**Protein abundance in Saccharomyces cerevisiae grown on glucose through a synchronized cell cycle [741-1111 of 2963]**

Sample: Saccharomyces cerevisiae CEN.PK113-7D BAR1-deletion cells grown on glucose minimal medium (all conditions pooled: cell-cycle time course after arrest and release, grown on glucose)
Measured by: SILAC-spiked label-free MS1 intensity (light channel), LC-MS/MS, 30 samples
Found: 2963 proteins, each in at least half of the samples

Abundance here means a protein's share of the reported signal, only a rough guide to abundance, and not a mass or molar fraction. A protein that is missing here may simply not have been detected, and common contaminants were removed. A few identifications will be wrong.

741. COX12 [97 ppm]
742. RPL33B [97 ppm, seen in 29 of 30]
743. MTC1 [97 ppm]
744. OLE1 [96 ppm]
745. SRM1 [96 ppm]
746. PUP2 [96 ppm]
747. DST1 [96 ppm]
748. ACP1 [95 ppm]
749. VMA8 [95 ppm]
750. SPB1 [94 ppm]
751. GCY1 [94 ppm]
752. MNP1 [94 ppm]
753. ESS1 [94 ppm]
754. PHO13 [94 ppm]
755. DSS1 [94 ppm, seen in 27 of 30]
756. GRE2 [94 ppm]
757. ARF1 [93 ppm]
758. RIB3 [93 ppm]
759. NCE103 [93 ppm]
760. PRE2 [93 ppm]
761. ETR1 [93 ppm]
762. COX9 [93 ppm]
763. HAM1 [93 ppm]
764. CDC12 [92 ppm]
765. NAM9 [91 ppm]
766. VMA6 [91 ppm]
767. MAP2 [91 ppm]
768. EMG1 [91 ppm]
769. ENP1 [91 ppm]
770. PGM2 [90 ppm]
771. HOG1 [90 ppm, seen in 29 of 30]
772. CKA2 [90 ppm]
773. OM45 [90 ppm]
774. RPB10 [90 ppm]
775. PUP1 [90 ppm]
776. STV1 [89 ppm, seen in 29 of 30]
777. ADE8 [89 ppm]
778. ALO1 [89 ppm]
779. MRPL3 [89 ppm]
780. URA3 [89 ppm]
781. PAN2 [88 ppm, seen in 28 of 30]
782. QCR6 [88 ppm]
783. SER2 [88 ppm]
784. RDL2 [88 ppm]
785. KRR1 [88 ppm]
786. RSC8 [87 ppm]
787. SFH5 [87 ppm]
788. SHP1 [87 ppm]
789. PNC1 [87 ppm]
790. GLO2 [87 ppm]
791. PDR16 [87 ppm]
792. RTC3 [87 ppm]
793. YME2 [86 ppm]
794. MAS2 [85 ppm]
795. TIM10 [85 ppm]
796. INO1 [85 ppm]
797. MRPL8 [84 ppm]
798. YTM1 [84 ppm]
799. GRX8 [84 ppm, seen in 29 of 30]
800. BBC1 [84 ppm]
801. YOL098C [84 ppm]
802. ERB1 [83 ppm]
803. THR1 [83 ppm]
804. MRPS5 [83 ppm]
805. LHS1 [82 ppm]
806. DDR48 [82 ppm]
807. QRI1 [82 ppm]
808. RPL22B [82 ppm, seen in 29 of 30]
809. NIF3 [82 ppm]
810. SHB17 [82 ppm]
811. BOL3 [82 ppm, seen in 21 of 30]
812. ERG5 [81 ppm]
813. RAD23 [81 ppm]
814. RPS9A [81 ppm, seen in 29 of 30]
815. FES1 [81 ppm]
816. PTC2 [81 ppm]
817. NAS6 [81 ppm]
818. FOL2 [81 ppm]
819. CAB2 [81 ppm]
820. NOP16 [80 ppm]
821. PRE3 [80 ppm]
822. SSE2 [80 ppm]
823. SEC17 [80 ppm]
824. MIC60 [80 ppm]
825. ARC35 [79 ppm]
826. RLP24 [79 ppm]
827. ATP15 [79 ppm]
828. YKT6 [79 ppm]
829. HMO1 [79 ppm]
830. EFM5 [79 ppm]
831. MRI1 [79 ppm]
832. SSO1 [79 ppm]
833. AAP1 [78 ppm]
834. SRP40 [78 ppm]
835. ATP18 [78 ppm]
836. PUB1 [78 ppm, seen in 29 of 30]
837. TOM22 [78 ppm]
838. GSH2 [78 ppm]
839. PAN1 [77 ppm]
840. TMA10 [77 ppm]
841. CRP1 [77 ppm]
842. ESF1 [77 ppm]
843. NFS1 [77 ppm]
844. ETT1 [77 ppm]
845. TPS1 [76 ppm, seen in 29 of 30]
846. RSM23 [76 ppm]
847. SEC65 [76 ppm]
848. MRPS35 [76 ppm]
849. RIB4 [76 ppm]
850. COX13 [76 ppm]
851. QNS1 [75 ppm]
852. PDX1 [75 ppm]
853. AAH1 [75 ppm]
854. OAC1 [75 ppm]
855. REB1 [75 ppm]
856. PBI2 [74 ppm]
857. HEM1 [74 ppm]
858. NDI1 [74 ppm]
859. MGM101 [74 ppm]
860. TRM8 [73 ppm]
861. FAA4 [73 ppm]
862. YDL086W [73 ppm]
863. IMD4 [73 ppm]
864. YMR074C [73 ppm]
865. FUS3 [73 ppm]
866. SLA2 [72 ppm]
867. GSH1 [72 ppm]
868. YNL208W [72 ppm, seen in 29 of 30]
869. LSG1 [72 ppm]
870. LEU9 [72 ppm]
871. HEM13 [72 ppm]
872. ATP19 [71 ppm]
873. SPT6 [71 ppm]
874. APE1 [71 ppm]
875. APT1 [71 ppm]
876. MRP4 [71 ppm]
877. PAM16 [71 ppm]
878. MDY2 [71 ppm]
879. PGM1 [71 ppm]
880. GRX5 [70 ppm]
881. SRP54 [70 ppm]
882. NSA2 [70 ppm]
883. ATP16 [70 ppm]
884. CAP1 [70 ppm]
885. ARO7 [70 ppm]
886. DJP1 [70 ppm]
887. SHE10 [70 ppm]
888. SNZ1 [69 ppm]
889. RSP5 [69 ppm]
890. MIA40 [69 ppm]
891. RIP1 [69 ppm, seen in 29 of 30]
892. AIM10 [69 ppm]
893. PAN5 [69 ppm]
894. SEC26 [69 ppm]
895. RNQ1 [69 ppm]
896. RBL2 [68 ppm]
897. MRP7 [68 ppm]
898. RBG2 [68 ppm]
899. COX4 [68 ppm, seen in 29 of 30]
900. GCD6 [68 ppm]
901. HMG1 [68 ppm]
902. RPO26 [68 ppm]
903. RPB11 [67 ppm]
904. RRB1 [67 ppm]
905. AIM41 [67 ppm]
906. RRP12 [67 ppm]
907. MCA1 [66 ppm]
908. RPA34 [66 ppm]
909. ARC40 [66 ppm]
910. BRE5 [66 ppm]
911. TIF4632 [66 ppm]
912. QCR10 [66 ppm]
913. FMC1 [66 ppm]
914. MKT1 [66 ppm]
915. SRP68 [65 ppm]
916. MRP13 [65 ppm]
917. NIT3 [65 ppm]
918. YJL068C [65 ppm]
919. HMT1 [65 ppm]
920. CRM1 [65 ppm]
921. NOP15 [65 ppm]
922. MRPL40 [65 ppm]
923. LSM12 [65 ppm]
924. CBC2 [65 ppm]
925. TRP4 [64 ppm]
926. TSR1 [64 ppm]
927. CDC42 [64 ppm]
928. ABP140 [64 ppm]
929. SLA1 [64 ppm]
930. UGA1 [63 ppm]
931. NFU1 [63 ppm]
932. ECM1 [63 ppm]
933. SCS2 [63 ppm]
934. GOR1 [63 ppm]
935. MSE1 [63 ppm, seen in 29 of 30]
936. GLC7 [62 ppm]
937. NUP57 [62 ppm]
938. KAP95 [62 ppm]
939. AIM17 [62 ppm]
940. YHI9 [62 ppm]
941. NCP1 [62 ppm]
942. RRP3 [62 ppm]
943. TIM13 [62 ppm]
944. SNF1 [62 ppm]
945. SNF7 [62 ppm]
946. APE4 [62 ppm]
947. YPT7 [62 ppm]
948. CHS5 [62 ppm]
949. SAC1 [62 ppm]
950. SPN1 [62 ppm]
951. HEM15 [62 ppm]
952. RBG1 [61 ppm]
953. THO1 [61 ppm]
954. ASP1 [61 ppm, seen in 29 of 30]
955. PRX1 [61 ppm]
956. NMA111 [61 ppm]
957. PPT1 [61 ppm, seen in 29 of 30]
958. VAC8 [61 ppm]
959. PNO1 [60 ppm]
960. CYM1 [60 ppm]
961. TRM1 [60 ppm]
962. SDH2 [60 ppm, seen in 29 of 30]
963. DDI1 [60 ppm]
964. DBP9 [60 ppm]
965. CNS1 [60 ppm]
966. STR3 [60 ppm]
967. KRI1 [60 ppm]
968. CIR2 [59 ppm]
969. SCW4 [59 ppm]
970. RRP15 [59 ppm]
971. ECM15 [59 ppm]
972. AMS1 [59 ppm]
973. NMT1 [58 ppm]
974. YMR31 [58 ppm]
975. NRD1 [58 ppm]
976. YMR027W [58 ppm]
977. HGH1 [58 ppm]
978. MYO2 [58 ppm]
979. MTR4 [58 ppm]
980. TMT1 [57 ppm]
981. PAF1 [57 ppm]
982. HSP31 [57 ppm]
983. ISD11 [57 ppm]
984. VIP1 [57 ppm]
985. LSO2 [57 ppm]
986. SDS22 [57 ppm]
987. SSF1 [57 ppm]
988. YDR248C [57 ppm]
989. REP2 [56 ppm]
990. AIM29 [56 ppm]
991. YME1 [56 ppm]
992. HEM3 [56 ppm]
993. SFB3 [56 ppm]
994. YAT2 [56 ppm]
995. CAR2 [56 ppm]
996. MRPL13 [56 ppm]
997. MYO5 [56 ppm]
998. SWD1 [56 ppm, seen in 19 of 30]
999. PCS60 [55 ppm]
1000. RHO3 [55 ppm, seen in 29 of 30]
1001. CDC10 [55 ppm]
1002. UBP3 [55 ppm]
1003. ARI1 [55 ppm]
1004. CPS1 [55 ppm]
1005. REH1 [55 ppm]
1006. TFA2 [55 ppm]
1007. DRS1 [55 ppm]
1008. OSH3 [55 ppm]
1009. SSS1 [54 ppm]
1010. LSB3 [54 ppm]
1011. YIP3 [54 ppm]
1012. YPR010C-A [54 ppm, seen in 29 of 30]
1013. MPD2 [54 ppm]
1014. RTT106 [54 ppm, seen in 29 of 30]
1015. CTS1 [54 ppm]
1016. FSF1 [54 ppm]
1017. BCP1 [54 ppm]
1018. SRY1 [54 ppm]
1019. IDP2 [54 ppm]
1020. MAK11 [54 ppm, seen in 29 of 30]
1021. RAP1 [54 ppm]
1022. PTC3 [54 ppm]
1023. UTP4 [54 ppm]
1024. MSS51 [53 ppm]
1025. GCD1 [53 ppm]
1026. BMS1 [53 ppm]
1027. GIM5 [53 ppm]
1028. YOP1 [53 ppm]
1029. SSO2 [53 ppm]
1030. TIM23 [53 ppm]
1031. HEK2 [52 ppm]
1032. MAK5 [52 ppm]
1033. LOC1 [52 ppm]
1034. HHT1 [52 ppm]
1035. RET3 [52 ppm]
1036. TUB3 [52 ppm]
1037. NMD3 [52 ppm]
1038. BFR2 [52 ppm]
1039. PCK1 [52 ppm]
1040. RPF2 [52 ppm]
1041. NOP6 [52 ppm]
1042. PGA2 [52 ppm, seen in 29 of 30]
1043. CDC55 [51 ppm]
1044. ERG8 [51 ppm]
1045. RTF1 [51 ppm]
1046. TIM9 [51 ppm]
1047. YSA1 [51 ppm]
1048. PET123 [51 ppm]
1049. GLO1 [51 ppm]
1050. PDR12 [51 ppm]
1051. EMI2 [50 ppm]
1052. CUE5 [50 ppm]
1053. TAF14 [50 ppm]
1054. MET7 [50 ppm]
1055. RPA49 [50 ppm]
1056. ARC18 [50 ppm]
1057. XPT1 [50 ppm]
1058. SPE2 [50 ppm]
1059. TWF1 [50 ppm]
1060. YNR021W [50 ppm]
1061. CMK1 [50 ppm]
1062. SQT1 [50 ppm]
1063. ALT1 [50 ppm]
1064. YOL057W [50 ppm]
1065. NPA3 [50 ppm]
1066. MRP1 [49 ppm]
1067. TKL2 [49 ppm, seen in 27 of 30]
1068. AMD1 [49 ppm]
1069. YBR056W [49 ppm]
1070. YRB30 [49 ppm]
1071. ZPS1 [49 ppm, seen in 29 of 30]
1072. CCP1 [49 ppm]
1073. TPD3 [49 ppm]
1074. MRPL51 [49 ppm]
1075. CBP6 [49 ppm]
1076. MSC6 [49 ppm]
1077. IMP4 [48 ppm]
1078. AIM24 [48 ppm]
1079. HEM12 [48 ppm]
1080. CDC28 [48 ppm]
1081. GCD2 [48 ppm]
1082. ARD1 [48 ppm]
1083. SCD6 [47 ppm]
1084. PPX1 [47 ppm]
1085. HBT1 [47 ppm]
1086. CSR1 [47 ppm]
1087. MMS2 [47 ppm]
1088. INH1 [47 ppm]
1089. RPA43 [47 ppm]
1090. YIR035C [47 ppm]
1091. TIM11 [47 ppm]
1092. VMA7 [47 ppm]
1093. SRP101 [47 ppm]
1094. YPT31 [46 ppm]
1095. UTP7 [46 ppm]
1096. IKI3 [46 ppm]
1097. CTR9 [46 ppm]
1098. FAA3 [46 ppm]
1099. PRO1 [46 ppm]
1100. RRP14 [46 ppm]
1101. DID2 [46 ppm]
1102. CDC21 [46 ppm]
1103. TPS3 [46 ppm]
1104. BAT2 [46 ppm]
1105. RIB5 [45 ppm]
1106. TCB3 [45 ppm]
1107. MAS1 [45 ppm]
1108. NAB3 [45 ppm]
1109. CDC53 [45 ppm]
1110. GRX3 [45 ppm, seen in 29 of 30]
1111. SAS10 [45 ppm]